## IGF2BP2, Insulin like growth factor 2 mRNA binding protein 2, Chlorocebus sabaeus

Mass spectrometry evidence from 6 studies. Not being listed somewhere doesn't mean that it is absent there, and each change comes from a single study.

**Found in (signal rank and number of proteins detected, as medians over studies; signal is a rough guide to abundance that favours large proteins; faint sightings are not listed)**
• COS-7 cells | no. 440 of 7900 (1 study)
• Vero E6 cells (Chlorocebus sabaeus with Severe acute respiratory syndrome coronavirus 2) | no. 680 of 4300 (5 studies, 330 to 830)
• Vero E6 cells | no. 1100 of 5100 (2 studies, 890 to 1400)